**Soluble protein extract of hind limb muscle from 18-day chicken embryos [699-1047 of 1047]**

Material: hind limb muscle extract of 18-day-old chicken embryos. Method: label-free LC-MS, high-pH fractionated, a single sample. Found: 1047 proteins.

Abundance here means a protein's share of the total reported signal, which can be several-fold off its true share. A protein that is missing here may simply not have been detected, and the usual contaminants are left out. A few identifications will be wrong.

699. THYN1 Thymocyte nuclear protein 1; 130 ppm
700. LYZ Lysozyme C; 130 ppm
701. SNRPD1 Small nuclear ribonucleoprotein Sm D1; 120 ppm
702. FUS Uncharacterized protein; 120 ppm
703. FGA Fibrinogen alpha chain; 120 ppm
704. STRN3 Uncharacterized protein; 120 ppm
705. CTNNB1 Uncharacterized protein; 120 ppm
706. EIF5A1 Eukaryotic translation initiation factor 5A-1; 120 ppm
707. E1C1G5 Uncharacterized protein; 120 ppm
708. DYNC1LI2 Uncharacterized protein; 120 ppm
709. COL3A1 Collagen alpha-1(III) chain; 120 ppm
710. SEPHS1 Uncharacterized protein; 120 ppm
711. NUCKS1 Uncharacterized protein; 120 ppm
712. PDCL3 Uncharacterized protein; 120 ppm
713. LAMC1 Uncharacterized protein; 120 ppm
714. CTCF Transcriptional repressor CTCF; 120 ppm
715. RPIA Uncharacterized protein; 120 ppm
716. EDF1 Endothelial differentiation-related factor 1 homolog; 120 ppm
717. MARS Uncharacterized protein; 120 ppm
718. NDUFA13 Uncharacterized protein; 120 ppm
719. CTBP1 C-terminal-binding protein 1; 120 ppm
720. NDUFA2 NADH dehydrogenase [ubiquinone] 1 alpha subcomplex subunit 2; 120 ppm
721. CRKL Uncharacterized protein; 120 ppm
722. STAU1 Uncharacterized protein; 120 ppm
723. H2AFY Core histone macro-H2A.1; 120 ppm
724. PRMT8 Uncharacterized protein; 110 ppm
725. ALYREF Uncharacterized protein; 110 ppm
726. AHSG Uncharacterized protein; 110 ppm
727. MRTO4 Ribosome assembly factor mrt4; 110 ppm
728. PSMD14 Uncharacterized protein; 110 ppm
729. DHTKD1 Uncharacterized protein; 110 ppm
730. GNB1 G protein subunit beta 1; 110 ppm
731. PSMB2 Uncharacterized protein; 110 ppm
732. MTCH2 Uncharacterized protein; 110 ppm
733. SFXN1 Sideroflexin; 110 ppm
734. LETM1 Mitochondrial proton/calcium exchanger protein; 110 ppm
735. PPP2CA Serine/threonine-protein phosphatase 2A catalytic subunit alpha isoform; 110 ppm
736. CNPY2 Uncharacterized protein; 110 ppm
737. COPG2 Coatomer subunit gamma; 110 ppm
738. ABCE1 ATP binding cassette subfamily E member 1; 110 ppm
739. PCNP Uncharacterized protein; 110 ppm
740. EPB41L3 Uncharacterized protein; 110 ppm
741. COL1A2/COL2A1 Collagen alpha-2(I) chain; 110 ppm
742. LARS Uncharacterized protein; 110 ppm
743. DSTN Destrin; 110 ppm
744. USP7 Ubiquitin carboxyl-terminal hydrolase 7; 110 ppm
745. SFXN3 Sideroflexin; 110 ppm
746. CAPN1 Uncharacterized protein; 110 ppm
747. PPM1G Uncharacterized protein; 110 ppm
748. MAPRE2 Microtubule-associated protein RP/EB family member 2; 110 ppm
749. MRI1 Uncharacterized protein; 110 ppm
750. UROD Uroporphyrinogen decarboxylase; 110 ppm
751. GNG7 Guanine nucleotide-binding protein subunit gamma; 110 ppm
752. RAB5B Ras-related protein Rab-5B; 100 ppm
753. MIA3 Uncharacterized protein; 100 ppm
754. RARS1 Arginine--tRNA ligase, cytoplasmic; 100 ppm
755. SRSF6 Uncharacterized protein; 100 ppm
756. PLAA Uncharacterized protein; 100 ppm
757. PSMB4 Proteasome subunit beta; 100 ppm
758. HNRNPDL Heterogeneous nuclear ribonucleoprotein D-like; 100 ppm
759. TXLNB Beta-taxilin; 100 ppm
760. PYGL Alpha-1,4 glucan phosphorylase; 100 ppm
761. GSTM2 Glutathione S-transferase 2; 100 ppm
762. MYOM2 M-protein, striated muscle; 100 ppm
763. PPP1CB Serine/threonine-protein phosphatase PP1-beta catalytic subunit; 100 ppm
764. DCTN3 Dynactin subunit 3; 100 ppm
765. PRELP Uncharacterized protein; 100 ppm
766. IDH3A Isocitrate dehydrogenase; 100 ppm
767. FABP5 Fatty acid binding protein 5; 100 ppm
768. EIF3B Eukaryotic translation initiation factor 3 subunit B; 100 ppm
769. LOC101747367 Uricase; 99 ppm
770. OVALX Uncharacterized protein; 99 ppm
771. PREP Uncharacterized protein; 98 ppm
772. ARPC2 Arp2/3 complex 34 kDa subunit; 97 ppm
773. MAP7D1 Uncharacterized protein; 97 ppm
774. GNG12 Guanine nucleotide-binding protein subunit gamma; 95 ppm
775. DLST Uncharacterized protein; 95 ppm
776. BPNT1 3(2), 5-bisphosphate nucleotidase 1; 95 ppm
777. JPT1; 95 ppm
778. PIP4K2B Uncharacterized protein; 95 ppm
779. RAB2A Ras-related protein Rab-2A; 94 ppm
780. CSDE1 Uncharacterized protein; 94 ppm
781. PDXK Uncharacterized protein; 94 ppm
782. H Hemoglobin subunit rho; 93 ppm
783. GATM Glycine amidinotransferase, mitochondrial; 93 ppm
784. CASP3 Caspase-3; 92 ppm
785. ANK3 Uncharacterized protein; 92 ppm
786. CRABP2 Cellular retinoic acid-binding protein 2; 92 ppm
787. IVD Uncharacterized protein; 92 ppm
788. SEC31A Protein transport protein Sec31A; 91 ppm
789. CBR1 Uncharacterized protein; 91 ppm
790. SEPT6 Uncharacterized protein; 91 ppm
791. SUMO2 Small ubiquitin-related modifier 2; 90 ppm
792. GLG1 Golgi apparatus protein 1; 90 ppm
793. A0A1D5NVP1 Uncharacterized protein; 90 ppm
794. SF3A3 Splicing factor 3a subunit 3; 90 ppm
795. FARSB Uncharacterized protein; 90 ppm
796. SRPRB Uncharacterized protein; 90 ppm
797. VPS35 Vacuolar protein sorting-associated protein 35; 90 ppm
798. TRA2A Uncharacterized protein; 89 ppm
799. HSPB2 Uncharacterized protein; 89 ppm
800. GPHN Gephyrin; 89 ppm
801. SF3A1 Uncharacterized protein; 89 ppm
802. KLC4 Uncharacterized protein; 88 ppm
803. FKBP9 Peptidylprolyl isomerase; 88 ppm
804. P3H1 Prolyl 3-hydroxylase 1; 88 ppm
805. PPP4R2 Serine/threonine-protein phosphatase 4 regulatory subunit 2; 88 ppm
806. PTGDS Uncharacterized protein; 88 ppm
807. RPN1 Dolichyl-diphosphooligosaccharide--protein glycosyltransferase subunit 1; 87 ppm
808. LIMA1 Uncharacterized protein; 87 ppm
809. PLOD1 Procollagen-lysine,2-oxoglutarate 5-dioxygenase 1; 85 ppm
810. RAB14 Ras-related protein Rab-14; 85 ppm
811. PDLIM3 PDZ and LIM domain protein 3; 85 ppm
812. LRP1 Low-density lipoprotein receptor-related protein 1; 85 ppm
813. A0A1D5PVT6 Collagen type XI alpha 1 chain; 84 ppm
814. ZYX Zyxin; 84 ppm
815. HNRNPA0 Uncharacterized protein; 83 ppm
816. TPR Uncharacterized protein; 82 ppm
817. CNPY3 Uncharacterized protein; 82 ppm
818. A0A1D5PLN1 Uncharacterized protein; 82 ppm
819. CSE1L Uncharacterized protein; 81 ppm
820. SAR1A Uncharacterized protein; 81 ppm
821. GSS Glutathione synthetase; 80 ppm
822. NDUFS6 NADH dehydrogenase [ubiquinone] iron-sulfur protein 6, mitochondrial; 80 ppm
823. KHDRBS1 KH domain-containing, RNA-binding, signal transduction-associated protein 1; 80 ppm
824. KCTD12 Uncharacterized protein; 80 ppm
825. IDH3G Isocitrate dehydrogenase; 80 ppm
826. NDUFA8 NADH dehydrogenase [ubiquinone] 1 alpha subcomplex subunit 8; 80 ppm
827. ARPC3 Actin-related protein 2/3 complex subunit 3; 80 ppm
828. NAA10L Uncharacterized protein; 80 ppm
829. HK1 Uncharacterized protein; 79 ppm
830. SRP68 Signal recognition particle subunit SRP68; 79 ppm
831. CRK Adapter molecule crk; 79 ppm
832. LLGL1 Uncharacterized protein; 79 ppm
833. TPP2 Uncharacterized protein; 78 ppm
834. HAGH Hydroxyacylglutathione hydrolase, mitochondrial; 77 ppm
835. HSDL2 Uncharacterized protein; 77 ppm
836. API5 Apoptosis inhibitor 5; 77 ppm
837. ADD3 Uncharacterized protein; 76 ppm
838. NDUFV1 NADH dehydrogenase [ubiquinone] flavoprotein 1, mitochondrial; 76 ppm
839. EIF2A Eukaryotic translation initiation factor 2A; 76 ppm
840. MRPS5 Uncharacterized protein; 75 ppm
841. BCAP31 Uncharacterized protein; 74 ppm
842. NHLRC2 NHL repeat-containing protein 2; 74 ppm
843. KLHL40 Uncharacterized protein; 74 ppm
844. GSTAL1 glutathione transferase; 74 ppm
845. SUGT1 Uncharacterized protein; 74 ppm
846. PFDN5 Uncharacterized protein; 73 ppm
847. NDUFS3 Uncharacterized protein; 72 ppm
848. CSTB Uncharacterized protein; 72 ppm
849. CAPN11 Calpain-1 catalytic subunit; 72 ppm
850. ANP32A Uncharacterized protein; 72 ppm
851. SLTM Uncharacterized protein; 71 ppm
852. AMPD1 AMP deaminase; 71 ppm
853. CAMK2D Calcium/calmodulin-dependent protein kinase type II delta chain; 71 ppm
854. PPP1CC Serine/threonine-protein phosphatase; 71 ppm
855. MRC2 Uncharacterized protein; 70 ppm
856. FMR1 Uncharacterized protein; 70 ppm
857. COL6A1 Collagen alpha-1(VI) chain; 70 ppm
858. PITRM1 Uncharacterized protein; 70 ppm
859. CRTAP Cartilage-associated protein; 69 ppm
860. AEBP1 Uncharacterized protein; 69 ppm
861. EXOC4 Uncharacterized protein; 69 ppm
862. MAPK1IP1L Uncharacterized protein; 68 ppm
863. CZH9orf64 Queuosine salvage protein; 68 ppm
864. FMOD Fibromodulin; 68 ppm
865. SRSF3 Serine and arginine rich splicing factor 3; 66 ppm
866. RAB5C Ras-related protein Rab-5C; 64 ppm
867. HIBCH 3-hydroxyisobutyryl-CoA hydrolase, mitochondrial; 64 ppm
868. PPM1B Uncharacterized protein; 64 ppm
869. PXDN Uncharacterized protein; 64 ppm
870. LAMA4 Uncharacterized protein; 63 ppm
871. SMARCC2 Uncharacterized protein; 63 ppm
872. BZW1 eIF5-mimic protein 2; 63 ppm
873. LAMTOR5 Uncharacterized protein; 62 ppm
874. AGL Uncharacterized protein; 62 ppm
875. AIRC Multifunctional protein ADE2; 62 ppm
876. GALM Aldose 1-epimerase; 62 ppm
877. BID BH3-interacting domain death agonist; 61 ppm
878. FASN Fatty acid synthase; 61 ppm
879. LONP1 Lon protease homolog, mitochondrial; 61 ppm
880. USP15 Uncharacterized protein; 61 ppm
881. UQCRB Cytochrome b-c1 complex subunit 7; 60 ppm
882. AGRN Agrin; 60 ppm
883. STOM Uncharacterized protein; 59 ppm
884. IDH3B Isocitrate dehydrogenase; 59 ppm
885. NEXN Uncharacterized protein; 58 ppm
886. STT3A Uncharacterized protein; 58 ppm
887. PDLIM5 Uncharacterized protein; 57 ppm
888. LOC107051070 Uncharacterized protein; 57 ppm
889. COL12A1 Collagen alpha-1(XII) chain; 57 ppm
890. HOMER3 Uncharacterized protein; 57 ppm
891. PTK7 Inactive tyrosine-protein kinase 7; 56 ppm
892. FAT1 Uncharacterized protein; 56 ppm
893. A0A1D5PKH3 Uncharacterized protein; 56 ppm
894. RFTN2 Raftlin family member 2; 56 ppm
895. LSM8 U6 snRNA-associated Sm-like protein LSm8; 55 ppm
896. EIF5B Uncharacterized protein; 55 ppm
897. CD47 CD47 glycoprotein isoform A; 55 ppm
898. CCAR1 Uncharacterized protein; 55 ppm
899. LOC100859276 RNA binding motif protein 4B; 55 ppm
900. NAA15 Uncharacterized protein; 54 ppm
901. EIF4G2 Eukaryotic translation initiation factor 4 gamma 2; 54 ppm
902. ACYP1 Acylphosphatase-1; 54 ppm
903. RAB18 Ras-related protein Rab-18; 54 ppm
904. RBMX Uncharacterized protein; 53 ppm
905. MRPS21 Uncharacterized protein; 53 ppm
906. ACOX1 Acyl-coenzyme A oxidase; 53 ppm
907. PPP1R7 Uncharacterized protein; 53 ppm
908. SRSF1 Serine/arginine-rich splicing factor 1; 52 ppm
909. COL20A1 Uncharacterized protein; 52 ppm
910. SRP14 Signal recognition particle 14; 52 ppm
911. PPP2R5A Serine/threonine protein phosphatase 2A regulatory subunit; 52 ppm
912. RCJMB04_2n18 BAT2 N-terminal domain-containing protein; 52 ppm
913. MANF Uncharacterized protein; 52 ppm
914. TCERG1 Uncharacterized protein; 52 ppm
915. TMEM263 Transmembrane protein 263; 51 ppm
916. IQGAP2 Uncharacterized protein; 51 ppm
917. TRAP1 TNF receptor associated protein 1; 50 ppm
918. TBCA Tubulin-specific chaperone A; 49 ppm
919. SLK Uncharacterized protein; 49 ppm
920. EIF2S1 Eukaryotic translation initiation factor 2 subunit 1; 49 ppm
921. ITGB1 Integrin beta-1; 49 ppm
922. LOC107056441 Coronin; 49 ppm
923. RCC1 Uncharacterized protein; 48 ppm
924. MAP2K2 Dual specificity mitogen-activated protein kinase kinase 2; 48 ppm
925. HDDC2 Uncharacterized protein; 47 ppm
926. ALDH1A2 Retinal dehydrogenase 2; 46 ppm
927. ATG16L1 Uncharacterized protein; 45 ppm
928. FAM96B Cytosolic iron-sulfur assembly component 2B; 45 ppm
929. TOMM70 Uncharacterized protein; 45 ppm
930. UBE2G1 Ubiquitin conjugating enzyme E2 G1; 45 ppm
931. APOO MICOS complex subunit; 45 ppm
932. CHMP4B Charged multivesicular body protein 4b; 45 ppm
933. SRM Uncharacterized protein; 45 ppm
934. UQCR10 Uncharacterized protein; 44 ppm
935. RDX Radixin; 44 ppm
936. DMD Dystrophin; 43 ppm
937. ACTR2 Actin-related protein 2; 43 ppm
938. EIF3K Eukaryotic translation initiation factor 3 subunit K; 43 ppm
939. GAP43 Neuromodulin; 43 ppm
940. IPO5 Uncharacterized protein; 43 ppm
941. ANK2 Uncharacterized protein; 42 ppm
942. PITPNB Uncharacterized protein; 42 ppm
943. UBE2L3 Uncharacterized protein; 42 ppm
944. KCNN3 Uncharacterized protein; 42 ppm
945. RALB Uncharacterized protein; 41 ppm
946. CD320 Uncharacterized protein; 41 ppm
947. MACF1 Uncharacterized protein; 41 ppm
948. USP28 Ubiquitin carboxyl-terminal hydrolase 28; 40 ppm
949. COQ8A Uncharacterized protein; 39 ppm
950. RP2 Protein XRP2; 39 ppm
951. ARHGAP1 Rho GTPase activating protein 1; 39 ppm
952. PAPSS1 Uncharacterized protein; 39 ppm
953. A0A1D5PSB4 Ubiquitin protein ligase E3 component n-recognin 4; 39 ppm
954. CNN3 Calponin; 39 ppm
955. ARPC5 Actin-related protein 2/3 complex subunit 5; 39 ppm
956. KPNA3 Importin subunit alpha; 38 ppm
957. SMS Uncharacterized protein; 38 ppm
958. MVK Mevalonate kinase; 38 ppm
959. CARS1 Cysteine--tRNA ligase, cytoplasmic; 38 ppm
960. AP1B1 AP complex subunit beta; 38 ppm
961. THUMPD3 Uncharacterized protein; 37 ppm
962. LMNA Lamin-A; 36 ppm
963. MGEA5 Meningioma expressed antigen 5 (hyaluronidase); 36 ppm
964. MATN1 Matrilin-1; 36 ppm
965. SLC12A2 Uncharacterized protein; 35 ppm
966. CSRP3 Uncharacterized protein; 34 ppm
967. EPB41L1 Uncharacterized protein; 34 ppm
968. STK4 Serine/threonine-protein kinase 4; 34 ppm
969. DNAJC8 Uncharacterized protein; 34 ppm
970. PIP4K2C Uncharacterized protein; 33 ppm
971. SIRT5 NAD-dependent protein deacylase sirtuin-5, mitochondrial; 33 ppm
972. SCLY Uncharacterized protein; 33 ppm
973. REL Proto-oncogene c-Rel; 32 ppm
974. CAND1 Cullin associated and neddylation dissociated 1; 32 ppm
975. FDXR NADPH:adrenodoxin oxidoreductase, mitochondrial; 32 ppm
976. NHERF1 Na(+)/H(+) exchange regulatory cofactor NHE-RF1; 32 ppm
977. DPYSL5L Uncharacterized protein; 32 ppm
978. TRIM54 Uncharacterized protein; 32 ppm
979. ANP32E Acidic leucine-rich nuclear phosphoprotein 32 family member E; 31 ppm
980. OGN Mimecan; 31 ppm
981. IWS1 Uncharacterized protein; 31 ppm
982. SH3GLB1 Endophilin-B1; 31 ppm
983. CORO7 Coronin; 29 ppm
984. MYL11 Myosin regulatory light chain 11; 29 ppm
985. SNX1 Uncharacterized protein; 28 ppm
986. LSM1 U6 snRNA-associated Sm-like protein LSm1; 28 ppm
987. APPL2 Uncharacterized protein; 28 ppm
988. SEC24C Uncharacterized protein; 27 ppm
989. SFXN2 Uncharacterized protein; 27 ppm
990. PITHD1 Uncharacterized protein; 26 ppm
991. MAP1B Uncharacterized protein; 26 ppm
992. CCDC13 Uncharacterized protein; 26 ppm
993. A2ML1 Uncharacterized protein; 26 ppm
994. MYL3 Myosin light chain 1, cardiac muscle; 25 ppm
995. LEO1 Uncharacterized protein; 25 ppm
996. CHMP2A Charged multivesicular body protein 2a; 25 ppm
997. L3HYPDH Uncharacterized protein; 25 ppm
998. ENO3 Beta-enolase; 24 ppm
999. CARHSP1 Uncharacterized protein; 23 ppm
1000. SF3B1 Uncharacterized protein; 23 ppm
1001. MRPL3 Uncharacterized protein; 23 ppm
1002. NBAS Uncharacterized protein; 22 ppm
1003. ADSSL1 Adenylosuccinate synthetase isozyme 1; 22 ppm
1004. DNM1L Uncharacterized protein; 22 ppm
1005. MICALL1 Uncharacterized protein; 22 ppm
1006. KIF1B Uncharacterized protein; 21 ppm
1007. DNM1 Uncharacterized protein; 21 ppm
1008. CYB5B Uncharacterized protein; 21 ppm
1009. Mylk Myosin light chain kinase, smooth muscle; 21 ppm
1010. OBSCN Uncharacterized protein; 21 ppm
1011. CAPG Uncharacterized protein; 21 ppm
1012. NAA16 Uncharacterized protein; 20 ppm
1013. PDGFRB Uncharacterized protein; 19 ppm
1014. HMOX2 Heme oxygenase; 19 ppm
1015. GPD2 Glycerol-3-phosphate dehydrogenase; 19 ppm
1016. RPRD1B Uncharacterized protein; 19 ppm
1017. PRRC1 Protein PRRC1; 18 ppm
1018. ATP1A2 Sodium/potassium-transporting ATPase subunit alpha-2; 17 ppm
1019. GBAS Nipsnap homolog 2; 17 ppm
1020. PABPC4 Polyadenylate-binding protein; 16 ppm
1021. LSM5 U6 snRNA-associated Sm-like protein LSm5; 16 ppm
1022. POLR2E Uncharacterized protein; 16 ppm
1023. IPO9 Uncharacterized protein; 16 ppm
1024. LUC7L3 Uncharacterized protein; 15 ppm
1025. SPAG9 Uncharacterized protein; 15 ppm
1026. CKAP5 Uncharacterized protein; 15 ppm
1027. PSMD3 Uncharacterized protein; 13 ppm
1028. A2M Uncharacterized protein; 13 ppm
1029. RBP7 Uncharacterized protein; 12 ppm
1030. MYO7L2 Uncharacterized protein; 12 ppm
1031. NEFM Neurofilament medium polypeptide; 12 ppm
1032. PSIP1 Lens epithelium-derived growth factor; 12 ppm
1033. GSTO1 Uncharacterized protein; 12 ppm
1034. ACTR1A ARP1 actin related protein 1 homolog A; 11 ppm
1035. DCN Decorin; 11 ppm
1036. TTLL12 Uncharacterized protein; 11 ppm
1037. DDX42 ATP-dependent RNA helicase DDX42; 11 ppm
1038. UNC45A Uncharacterized protein; 9.8 ppm
1039. OSBP Oxysterol-binding protein; 9.4 ppm
1040. PPP1R12B Protein phosphatase 1 regulatory subunit; 9.3 ppm
1041. TCEA1 Transcription elongation factor A1; 8.7 ppm
1042. BCAT1 Branched-chain-amino-acid aminotransferase; 8.5 ppm
1043. CYFIP2 Uncharacterized protein; 7.9 ppm
1044. NUDT21 Uncharacterized protein; 6.1 ppm
1045. CTNNA2 Catenin alpha-2; 4.3 ppm
1046. UQCRH Cytochrome b-c1 complex subunit 6; 3.7 ppm
1047. DAP Death associated protein 1; 1.7 ppm